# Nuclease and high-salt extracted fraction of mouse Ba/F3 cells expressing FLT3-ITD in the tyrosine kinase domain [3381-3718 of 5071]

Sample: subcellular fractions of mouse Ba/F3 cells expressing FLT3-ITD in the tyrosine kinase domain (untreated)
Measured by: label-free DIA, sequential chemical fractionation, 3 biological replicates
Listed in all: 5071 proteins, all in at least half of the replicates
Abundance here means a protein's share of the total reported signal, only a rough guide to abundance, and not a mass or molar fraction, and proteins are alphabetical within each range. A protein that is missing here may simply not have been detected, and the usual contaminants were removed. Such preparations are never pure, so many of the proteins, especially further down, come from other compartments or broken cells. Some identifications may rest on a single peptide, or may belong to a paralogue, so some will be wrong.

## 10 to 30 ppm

| gene | description | usual location |
| --- | --- | --- |
| 1700021F05Rik |  |  |
| Abcc1 | Multidrug resistance-associated protein 1 | cell membrane and basolateral cell membrane |
| Abhd15 | Protein ABHD15 | secreted |
| Acad10 | Acyl-CoA dehydrogenase family member 10 |  |
| Acad12 |  |  |
| Acbd3 | Golgi resident protein GCP60 | Golgi and mitochondrion |
| Acbd4 |  |  |
| Acp6 | Lysophosphatidic acid phosphatase type 6 | mitochondrion |
| Adck5 | Uncharacterized aarF domain-containing protein kinase 5 | membrane |
| Adgre1 | Adhesion G protein-coupled receptor E1 | cell membrane |
| Aimp2 | Aminoacyl tRNA synthase complex-interacting multifunctional protein 2 | cytoplasm and cytosol |
| Aldh9a1 | 4-trimethylaminobutyraldehyde dehydrogenase | cytoplasm and cytosol |
| Anapc10 | Anaphase-promoting complex subunit 10 |  |
| Angel2 | Protein angel homolog 2 |  |
| Ankrd17 | Ankyrin repeat domain-containing protein 17 | cytoplasm and nucleus |
| Ap3b1 | AP-3 complex subunit beta-1 | cytoplasmic vesicle and clathrin-coated vesicle membrane |
| Apopt1 |  |  |
| Arfgap3 | ADP-ribosylation factor GTPase-activating protein 3 | cytoplasm and Golgi |
| Arhgef6 | Rho guanine nucleotide exchange factor 6 | cell projection and lamellipodium |
| Arhgef7 | Rho guanine nucleotide exchange factor 7 | cell junction and focal adhesion |
| Arl8b | ADP-ribosylation factor-like protein 8B | late endosome membrane and lysosome |
| Armc8 | Armadillo repeat-containing protein 8 | nucleus and cytoplasm |
| Arrb1 | Beta-arrestin-1 | cytoplasm and nucleus |
| Ascc2 | Activating signal cointegrator 1 complex subunit 2 | nucleus |
| Asf1b | Histone chaperone ASF1B | nucleus and cytoplasm |
| Asna1 |  |  |
| Asxl2 | Putative Polycomb group protein ASXL2 | nucleus |
| Atp6v1e1 | V-type proton ATPase subunit E 1 | apical cell membrane and cytoplasmic vesicle |
| Atpaf2 | ATP synthase mitochondrial F1 complex assembly factor 2 | mitochondrion |
| Bahd1 | Bromo adjacent homology domain-containing 1 protein | nucleus and chromosome |
| Bcat2 | Branched-chain-amino-acid aminotransferase, mitochondrial | mitochondrion |
| Bend3 | BEN domain-containing protein 3 | nucleus and nucleolus |
| Bid | BH3-interacting domain death agonist | cytoplasm and mitochondrion |
| Brip1 | Fanconi anemia group J protein homolog | nucleus and cytoplasm |
| Bzw1 | eIF5-mimic protein 2 |  |
| Cap1 | Adenylyl cyclase-associated protein 1 | cell membrane |
| Cars |  |  |
| Cbx6 | Chromobox protein homolog 6 | nucleus and chromosome |
| Ccdc59 | Thyroid transcription factor 1-associated protein 26 | nucleus |
| Ccdc9 | Coiled-coil domain-containing protein 9 |  |
| Ccnt2 | Cyclin-T2 | cytoplasm and perinuclear region |
| Cdipt | CDP-diacylglycerol--inositol 3-phosphatidyltransferase | endoplasmic reticulum and cell membrane |
| Cdyl | Chromodomain Y-like protein | nucleus and chromosome |
| Cenpi | Centromere protein I | nucleus and chromosome |
| Cenpl | Centromere protein L | nucleus and chromosome |
| Cep170 | Centrosomal protein of 170 kDa | cytoplasm and cytoskeleton |
| Cers5 | Ceramide synthase 5 | endoplasmic reticulum |
| Chd6 | Chromodomain-helicase-DNA-binding protein 6 | nucleus and nucleoplasm |
| Clk1 | Dual specificity protein kinase CLK1 | nucleus |
| Clspn | Claspin | nucleus |
| Cltb | Clathrin light chain B | cytoplasmic vesicle membrane and membrane |
| Cnnm3 | Metal transporter CNNM3 | cell membrane |
| Cops5 | COP9 signalosome complex subunit 5 | cytoplasm and cytosol |
| Cops7a | COP9 signalosome complex subunit 7a | cytoplasm and nucleus |
| Cops8 | COP9 signalosome complex subunit 8 | cytoplasm and nucleus |
| Coq4 | Ubiquinone biosynthesis protein COQ4 homolog, mitochondrial | mitochondrion |
| Cox7b | Cytochrome c oxidase subunit 7B, mitochondrial | mitochondrion |
| Cramp1 | Protein cramped-like | nucleus |
| Cript | Cysteine-rich PDZ-binding protein | cytoplasm and synapse |
| Cul2 | Cullin-2 | nucleus |
| Cwf19l2 | CWF19-like protein 2 |  |
| Dap | Death-associated protein 1 |  |
| Dcp1a | mRNA-decapping enzyme 1A | cytoplasm and p-body |
| Dctn3 | Dynactin subunit 3 | cytoplasm and cytoskeleton |
| Dctn5 | Dynactin subunit 5 | cytoplasm and cytoskeleton |
| Dctn6 | Dynactin subunit 6 | cytoplasm and cytoskeleton |
| Ddx19a | ATP-dependent RNA helicase DDX19A | cytoplasm and nucleus |
| Ddx20 | Probable ATP-dependent RNA helicase DDX20 | cytoplasm and nucleus |
| Def6 | Differentially expressed in FDCP 6 | cytoplasm and cell membrane |
| Dera | Deoxyribose-phosphate aldolase | cytoplasm and cytoplasmic granule |
| Dffa | DNA fragmentation factor subunit alpha | cytoplasm |
| Dglucy | D-glutamate cyclase, mitochondrial | mitochondrion |
| Dip2b | Disco-interacting protein 2 homolog B | cell projection and dendrite |
| Dnajb14 | DnaJ homolog subfamily B member 14 | endoplasmic reticulum and nucleus |
| Dnajc7 | DnaJ homolog subfamily C member 7 | cytoplasm and nucleus |
| Dnm1l | Dynamin-1-like protein | cytoplasm and cytosol |
| Dnm3 | Dynamin-3 | cytoplasm and cytoskeleton |
| Dock5 | Dedicator of cytokinesis protein 5 | cytoplasm and cell membrane |
| Dpagt1 | UDP-N-acetylglucosamine--dolichyl-phosphate N-acetylglucosaminephosphotransferase | endoplasmic reticulum |
| Dpf3 | Zinc finger protein DPF3 | nucleus |
| Dpy19l3 | Protein C-mannosyl-transferase DPY19L3 | endoplasmic reticulum |
| Dus3l | tRNA-dihydrouridine(47) synthase [NAD(P)(+)]-like |  |
| Dynlrb1 | Dynein light chain roadblock-type 1 | cytoplasm and cytoskeleton |
| EEF1AKNMT |  |  |
| Eif2ak2 | Interferon-induced, double-stranded RNA-activated protein kinase | cytoplasm and nucleus |
| Eif2ak3 | Eukaryotic translation initiation factor 2-alpha kinase 3 | endoplasmic reticulum |
| Eml4 | Echinoderm microtubule-associated protein-like 4 | cytoplasm and cytoskeleton |
| Entpd4 | Ectonucleoside triphosphate diphosphohydrolase 4 | cytoplasmic vesicle and autophagosome membrane |
| Epb41l2 | Band 4.1-like protein 2 | cytoplasm and cytoskeleton |
| Epc1 | Enhancer of polycomb homolog 1 | nucleus and cytoplasm |
| Exd2 | Exonuclease 3'-5' domain-containing protein 2 | mitochondrion and nucleus |
| Exoc7 | Exocyst complex component 7 | cytoplasm and cytosol |
| Fam241a | Uncharacterized protein FAM241A | membrane |
| Fasn | Fatty acid synthase | cytoplasm and melanosome |
| Fbxl6 | F-box/LRR-repeat protein 6 |  |
| Fbxo22 | F-box only protein 22 | cytoplasm and myofibril |
| Fdft1 | Squalene synthase | endoplasmic reticulum |
| Fgfr1op |  |  |
| Fkbp15 | FK506-binding protein 15 | cytoplasm and cell projection |
| Fkrp | Ribitol 5-phosphate transferase FKRP | Golgi and secreted |
| Fnbp1 | Formin-binding protein 1 | cytoplasm and cytoskeleton |
| Fosl1 | Fos-related antigen 1 | nucleus |
| Foxred1 | FAD-dependent oxidoreductase domain-containing protein 1 | mitochondrion |
| Fut7 | Alpha-(1,3)-fucosyltransferase 7 | Golgi |
| Fxn | Frataxin, mitochondrial | mitochondrion and cytoplasm |
| G6pc3 | Glucose-6-phosphatase 3 | endoplasmic reticulum |
| Gaa | Lysosomal alpha-glucosidase | lysosome |
| Gabarapl2 | Gamma-aminobutyric acid receptor-associated protein-like 2 | cytoplasmic vesicle and autophagosome |
| Gak | Cyclin-G-associated kinase | cytoplasm and perinuclear region |
| Gas2l3 | GAS2-like protein 3 | cytoplasm and cytoskeleton |
| Gatb | Glutamyl-tRNA(Gln) amidotransferase subunit B, mitochondrial | mitochondrion |
| Gcnt1 | Beta-1,3-galactosyl-O-glycosyl-glycoprotein beta-1,6-N-acetylglucosaminyltransferase | Golgi |
| Ggps1 | Geranylgeranyl pyrophosphate synthase | cytoplasm and perinuclear region |
| Gimap1 | GTPase IMAP family member 1 | endoplasmic reticulum and Golgi |
| Gins4 | DNA replication complex GINS protein SLD5 | nucleus and chromosome |
| Git2 | ARF GTPase-activating protein GIT2 |  |
| Gk5 | Glycerol kinase 5 | cytoplasm |
| Gmip | GEM-interacting protein |  |
| Gna13 | Guanine nucleotide-binding protein subunit alpha-13 | membrane and melanosome |
| Gpam | Glycerol-3-phosphate acyltransferase 1, mitochondrial | mitochondrion |
| Gpr89a |  |  |
| Gzmc | Granzyme C | cytolytic granule |
| Hars2 | Histidine--tRNA ligase, mitochondrial | mitochondrion |
| Hbp1 | HMG box-containing protein 1 | nucleus |
| Helz2 | 3'-5' exoribonuclease HELZ2 | cytoplasm |
| Hgsnat | Heparan-alpha-glucosaminide N-acetyltransferase | lysosome |
| Hjurp | Holliday junction recognition protein | nucleus and nucleolus |
| Hsbp1 | Heat shock factor-binding protein 1 | nucleus |
| Hspbp1 | Hsp70-binding protein 1 |  |
| Htatsf1 | 17S U2 SnRNP complex component HTATSF1 | nucleus and chromosome |
| Iars |  |  |
| Irf2bpl | Probable E3 ubiquitin-protein ligase IRF2BPL | nucleus |
| Isca2 | Iron-sulfur cluster assembly 2 homolog, mitochondrial | mitochondrion |
| Ist1 | IST1 homolog | cytoplasmic vesicle and cytoplasm |
| Itgal | Integrin alpha-L | cell membrane |
| Itm2c | Integral membrane protein 2C | lysosome and cell membrane |
| Kansl3 | KAT8 regulatory NSL complex subunit 3 | nucleus and mitochondrion |
| Kat14 | Cysteine-rich protein 2-binding protein | nucleus and cytoplasm |
| Kcnab2 | Voltage-gated potassium channel subunit beta-2 | cytoplasm and membrane |
| L3mbtl2 | Lethal(3)malignant brain tumor-like protein 2 | nucleus |
| Lcp2 | Lymphocyte cytosolic protein 2 | cytoplasm |
| Lgmn | Legumain | lysosome |
| Limk2 | LIM domain kinase 2 | cytoplasm and cytoskeleton |
| Lin54 | Protein lin-54 homolog | nucleus |
| Lin7c | Protein lin-7 homolog C | cell membrane and basolateral cell membrane |
| Llgl1 | Lethal(2) giant larvae protein homolog 1 | early endosome membrane and Golgi |
| Lrch3 | DISP complex protein LRCH3 | cytoplasm |
| Lrrc57 | Leucine-rich repeat-containing protein 57 | membrane |
| Lsm1 | U6 snRNA-associated Sm-like protein LSm1 | cytoplasm and p-body |
| Mc5r | Melanocortin receptor 5 | cell membrane |
| Mcee | Methylmalonyl-CoA epimerase, mitochondrial | mitochondrion |
| Med21 | Mediator of RNA polymerase II transcription subunit 21 | nucleus |
| Med26 | Mediator of RNA polymerase II transcription subunit 26 | nucleus |
| Med7 | Mediator of RNA polymerase II transcription subunit 7 | nucleus |
| Mettl14 | N(6)-adenosine-methyltransferase non-catalytic subunit METTL14 | nucleus |
| Mfn2 | Mitofusin-2 | mitochondrion |
| Mgme1 | Mitochondrial genome maintenance exonuclease 1 | mitochondrion |
| Mgmt | Methylated-DNA--protein-cysteine methyltransferase | nucleus |
| Micos10 | MICOS complex subunit Mic10 | mitochondrion |
| Mis18a | Protein Mis18-alpha | nucleus and chromosome |
| Mlh1 | DNA mismatch repair protein Mlh1 | nucleus and chromosome |
| Mospd2 | Motile sperm domain-containing protein 2 | endoplasmic reticulum |
| Mpv17l2 | Mpv17-like protein 2 | membrane and mitochondrion |
| Mri1 | Methylthioribose-1-phosphate isomerase | cytoplasm and nucleus |
| Mrm3 | rRNA methyltransferase 3, mitochondrial | mitochondrion |
| Mrps21 | Small ribosomal subunit protein bS21m | mitochondrion |
| Mtbp | Mdm2-binding protein |  |
| Mtfr2 | Mitochondrial fission regulator 2 | mitochondrion |
| Mtnd4 | NADH-ubiquinone oxidoreductase chain 4 | mitochondrion |
| Mtrf1 | Peptide chain release factor 1, mitochondrial | mitochondrion |
| Mul1 | Mitochondrial ubiquitin ligase activator of NFKB 1 | mitochondrion and peroxisome |
| Myl12a |  |  |
| Mylk | Myosin light chain kinase, smooth muscle | cytoplasm and cell projection |
| Myo19 | Unconventional myosin-XIX | mitochondrion and cytoplasm |
| Mysm1 | Deubiquitinase MYSM1 | nucleus and cytoplasm |
| N4bp2 |  |  |
| N4bp2l2 | NEDD4-binding protein 2-like 2 |  |
| Naa35 | N-alpha-acetyltransferase 35, NatC auxiliary subunit | cytoplasm |
| Naif1 | Nuclear apoptosis-inducing factor 1 | nucleus |
| Ncf1 | Neutrophil cytosol factor 1 | cytoplasm and cytosol |
| Ncf2 | Neutrophil cytosol factor 2 | cytoplasm |
| Ndc80 | Kinetochore protein NDC80 homolog | nucleus and chromosome |
| Neil1 | Endonuclease 8-like 1 | cytoplasm and cytoskeleton |
| Ngrn | Neugrin | nucleus and secreted |
| Nipsnap3b | Protein NipSnap homolog 3B | cytoplasm and cytosol |
| Noa1 | Nitric oxide-associated protein 1 | mitochondrion |
| Nob1 | RNA-binding protein NOB1 | nucleus |
| Npepps | Puromycin-sensitive aminopeptidase | cytoplasm and cytosol |
| Nrip1 | Nuclear receptor-interacting protein 1 | nucleus |
| Nsrp1 | Nuclear speckle splicing regulatory protein 1 | nucleus |
| Nucks1 | Nuclear ubiquitous casein and cyclin-dependent kinase substrate 1 | nucleus and chromosome |
| Orc6 | Origin recognition complex subunit 6 | nucleus |
| Otud6b | Deubiquitinase OTUD6B |  |
| Pbx2 | Pre-B-cell leukemia transcription factor 2 | nucleus |
| Pcdhb3 |  |  |
| Pcif1 | mRNA (2'-O-methyladenosine-N(6)-)-methyltransferase | nucleus |
| Pcm1 | Pericentriolar material 1 protein | cytoplasm and cytoskeleton |
| Pdcd6ip | Programmed cell death 6-interacting protein | cytoplasm and cytosol |
| Pdcd7 | Programmed cell death protein 7 | nucleus |
| Pelo | Protein pelota homolog | cytoplasm |
| Pex10 | Peroxisome biogenesis factor 10 | peroxisome |
| Pfdn2 | Prefoldin subunit 2 | nucleus and cytoplasm |
| Pgm1 | Phosphoglucomutase-1 | cytoplasm |
| Pias1 | E3 SUMO-protein ligase PIAS1 | nucleus and pml body |
| Pias4 | E3 SUMO-protein ligase PIAS4 | nucleus and pml body |
| Pigx | GPI alpha-1,4-mannosyltransferase I, stabilizing subunit | endoplasmic reticulum |
| Pih1d1 | PIH1 domain-containing protein 1 | nucleus |
| Pithd1 | PITH domain-containing protein 1 | cytoplasm |
| Plin2 | Perilipin-2 | membrane and lipid droplet |
| Pole4 | DNA polymerase epsilon subunit 4 | nucleus |
| Pop5 | Ribonuclease P/MRP protein subunit POP5 | nucleus and nucleolus |
| Ppa1 | Inorganic pyrophosphatase | cytoplasm |
| Ppp1r18 | Phostensin | cytoplasm and cytoskeleton |
| Ppp2r5c | Serine/threonine-protein phosphatase 2A 56 kDa regulatory subunit gamma isoform | nucleus and chromosome |
| Ppp6r3 | Serine/threonine-protein phosphatase 6 regulatory subunit 3 | cytoplasm and nucleus |
| Pptc7 | Protein phosphatase PTC7 homolog | mitochondrion |
| Prkar1a | cAMP-dependent protein kinase type I-alpha regulatory subunit | cell membrane |
| Prpsap2 | Phosphoribosyl pyrophosphate synthase-associated protein 2 |  |
| Prr14 | Proline-rich protein 14 | chromosome and nucleus |
| Psmb8 | Proteasome subunit beta type-8 | cytoplasm and nucleus |
| Psme2 | Proteasome activator complex subunit 2 |  |
| Psme3 | Proteasome activator complex subunit 3 | nucleus and cytoplasm |
| Ptcd1 | Pentatricopeptide repeat-containing protein 1, mitochondrial | mitochondrion |
| Ptdss2 | Phosphatidylserine synthase 2 | endoplasmic reticulum and membrane |
| Ptpn11 | Tyrosine-protein phosphatase non-receptor type 11 | cytoplasm |
| Pttg1ip | Pituitary tumor-transforming gene 1 protein-interacting protein | cell membrane and cytoplasm |
| Rab24 | Ras-related protein Rab-24 | cytoplasm and cytosol |
| Rab38 | Ras-related protein Rab-38 | cell membrane and cytoplasmic vesicle |
| Ranbp3 | Ran-binding protein 3 | cytoplasm and nucleus |
| Rapgef6 |  |  |
| Rb1 | Retinoblastoma-associated protein | nucleus and cytoplasm |
| Rere | Arginine-glutamic acid dipeptide repeats protein | nucleus and pml body |
| Rexo1 | RNA exonuclease 1 homolog | nucleus |
| Rgs19 | Regulator of G-protein signaling 19 | membrane |
| Rmi1 | RecQ-mediated genome instability protein 1 | nucleus |
| Rnaseh1 | Ribonuclease H1 | cytoplasm |
| Rpp14 | Ribonuclease P protein subunit p14 | nucleus and nucleolus |
| Sbf1 | Myotubularin-related protein 5 | cytoplasm and perinuclear region |
| Sde2 | Splicing regulator SDE2 | nucleus and cytoplasm |
| Sdhaf1 | Succinate dehydrogenase assembly factor 1, mitochondrial | mitochondrion |
| Sec22a | Vesicle-trafficking protein SEC22a | endoplasmic reticulum |
| Selenof | Selenoprotein F | endoplasmic reticulum |
| Selenon | Selenoprotein N | endoplasmic reticulum |
| Sfmbt2 | Scm-like with four MBT domains protein 2 | nucleus |
| Slain2 | SLAIN motif-containing protein 2 | cytoplasm and cytoskeleton |
| Slc18a2 | Synaptic vesicular amine transporter | cytoplasmic vesicle and secretory vesicle |
| Slc1a5 | Neutral amino acid transporter B(0) | cell membrane and melanosome |
| Slc25a22 | Mitochondrial glutamate carrier 1 | mitochondrion |
| Slc25a32 | Solute carrier family 25 member 32 | mitochondrion |
| Slc30a1 | Proton-coupled zinc antiporter SLC30A1 | cell membrane and basolateral cell membrane |
| Slc33a1 | Acetyl-coenzyme A transporter 1 | endoplasmic reticulum |
| Slf2 | SMC5-SMC6 complex localization factor protein 2 | nucleus and pml body |
| Slx4 | Structure-specific endonuclease subunit SLX4 | nucleus |
| Smad4 | Mothers against decapentaplegic homolog 4 | cytoplasm and nucleus |
| Smap1 | Stromal membrane-associated protein 1 | cell membrane |
| Smarcad1 | SWI/SNF-related matrix-associated actin-dependent regulator of chromatin subfamily A containing DEAD/H box 1 | nucleus and chromosome |
| Smarcal1 | SWI/SNF-related matrix-associated actin-dependent regulator of chromatin subfamily A-like protein 1 | nucleus |
| Snap47 | Synaptosomal-associated protein 47 | endomembrane system and cytoplasm |
| Snrnp35 | U11/U12 small nuclear ribonucleoprotein 35 kDa protein | nucleus |
| Snx1 | Sorting nexin-1 | endosome membrane and Golgi |
| Spc25 | Kinetochore protein Spc25 | nucleus and chromosome |
| Spn | Leukosialin | membrane and cell projection |
| Sptbn2 |  |  |
| Ss18 | Protein SSXT | nucleus |
| St6galnac4 | Alpha-N-acetyl-neuraminyl-2,3-beta-galactosyl-1,3-N-acetyl-galactosaminide alpha-2,6-sialyltransferase | Golgi |
| St7 | Suppressor of tumorigenicity 7 protein | membrane |
| Stk24 | Serine/threonine-protein kinase 24 | cytoplasm and nucleus |
| Stx17 | Syntaxin-17 | endoplasmic reticulum and smooth endoplasmic reticulum membrane |
| Supt3 |  |  |
| Syne1 | Nesprin-1 | nucleus and cytoplasm |
| Tacc1 | Transforming acidic coiled-coil-containing protein 1 | cytoplasm and nucleus |
| Taf1b | TATA box-binding protein-associated factor RNA polymerase I subunit B | nucleus and nucleolus |
| Taf1c | TATA box-binding protein-associated factor RNA polymerase I subunit C | nucleus and nucleolus |
| Taok2 | Serine/threonine-protein kinase TAO2 | cytoplasmic vesicle membrane and cytoplasm |
| Tarbp2 | RISC-loading complex subunit TARBP2 | cytoplasm and perinuclear region |
| Tars |  |  |
| Tasp1 | Threonine aspartase 1 |  |
| Tfcp2 | Alpha-globin transcription factor CP2 | nucleus |
| Tgm2 | Protein-glutamine gamma-glutamyltransferase 2 | cytoplasm and cytosol |
| Thap12 | 52 kDa repressor of the inhibitor of the protein kinase |  |
| Timm10 | Mitochondrial import inner membrane translocase subunit Tim10 | mitochondrion |
| Timm8b | Mitochondrial import inner membrane translocase subunit Tim8 B | mitochondrion |
| Tm2d2 | TM2 domain-containing protein 2 | membrane |
| Tmbim6 | Bax inhibitor 1 | endoplasmic reticulum |
| Tmed3 | Transmembrane emp24 domain-containing protein 3 | endoplasmic reticulum and Golgi |
| Tmem143 | Transmembrane protein 143 | membrane |
| Tmem147 | BOS complex subunit TMEM147 | endoplasmic reticulum and nucleus |
| Tmem161b | Transmembrane protein 161B | cell membrane |
| Tmem201 | Transmembrane protein 201 | nucleus |
| Tmf1 | TATA element modulatory factor | cytoplasm and nucleus |
| Tmlhe | Trimethyllysine dioxygenase, mitochondrial | mitochondrion |
| Tnpo3 | Transportin-3 | nucleus and cytoplasm |
| Top1mt | DNA topoisomerase I, mitochondrial | mitochondrion |
| Top3b | DNA topoisomerase 3-beta-1 |  |
| Trim35 | E3 ubiquitin-protein ligase TRIM35 | cytoplasm and nucleus |
| Trmu | Mitochondrial tRNA-specific 2-thiouridylase 1 | mitochondrion |
| Trnt1 | CCA tRNA nucleotidyltransferase 1, mitochondrial | mitochondrion and cytoplasm |
| Trpm7 | Transient receptor potential cation channel subfamily M member 7 | cell membrane and cytoplasmic vesicle membrane |
| Tsn | Translin | cytoplasm and nucleus |
| Ttc14 | Tetratricopeptide repeat protein 14 |  |
| Txlna | Alpha-taxilin |  |
| Txn2 | Thioredoxin, mitochondrial | mitochondrion |
| Unk | RING finger protein unkempt homolog | cytoplasm |
| Use1 | Vesicle transport protein USE1 | endoplasmic reticulum |
| Usp42 | Ubiquitin carboxyl-terminal hydrolase 42 |  |
| Vac14 | Protein VAC14 homolog | endosome membrane and microsome membrane |
| Vezt | Vezatin | cell membrane and cell projection |
| Vps18 | Vacuolar protein sorting-associated protein 18 homolog | late endosome membrane and lysosome |
| Vps26a | Vacuolar protein sorting-associated protein 26A | cytoplasm and endosome membrane |
| Vps26b | Vacuolar protein sorting-associated protein 26B | cytoplasm and membrane |
| Vps33a | Vacuolar protein sorting-associated protein 33A | cytoplasmic vesicle and late endosome membrane |
| Vps36 | Vacuolar protein-sorting-associated protein 36 | cytoplasm and endosome |
| Vta1 | Vacuolar protein sorting-associated protein VTA1 homolog | cytoplasm and endosome membrane |
| Vwa8 | von Willebrand factor A domain-containing protein 8 | mitochondrion |
| Wfs1 | Wolframin | endoplasmic reticulum and cytoplasmic vesicle |
| Wls | Protein wntless homolog | Golgi and cytoplasmic vesicle membrane |
| Wrnip1 | ATPase WRNIP1 | nucleus and cytoplasm |
| Xrn1 | 5'-3' exoribonuclease 1 | cytoplasm |
| Xxylt1 | Xyloside xylosyltransferase 1 | endoplasmic reticulum |
| Ywhab | 14-3-3 protein beta/alpha | cytoplasm and melanosome |
| Ywhaq | 14-3-3 protein theta | cytoplasm |
| Zbtb2 |  |  |
| Zc3h10 | Zinc finger CCCH domain-containing protein 10 | nucleus |
| Zdhhc21 | Palmitoyltransferase ZDHHC21 | Golgi and cell membrane |
| Zdhhc5 | Palmitoyltransferase ZDHHC5 | cell membrane |
| Zfp217 |  |  |
| Zfp407 |  |  |
| Zfx | Zinc finger X-chromosomal protein | nucleus |
| Zmpste24 | CAAX prenyl protease 1 homolog | endoplasmic reticulum and nucleus |
| Znf318 | Zinc finger protein 318 | nucleus |
| Znf568 | Zinc finger protein 568 | nucleus |
| Znf629 | Zinc finger protein 629 | nucleus |
| Znf668 | Zinc finger protein 668 | nucleus |
| Znf710 | Zinc finger protein 710 | nucleus |
| Znf771 | Zinc finger protein 771 | nucleus |
| Znrd1 |  |  |
| Zrsr2 | U2 small nuclear ribonucleoprotein auxiliary factor 35 kDa subunit-related protein 2 | nucleus |
| Zscan21 | Zinc finger and SCAN domain-containing protein 21 | nucleus |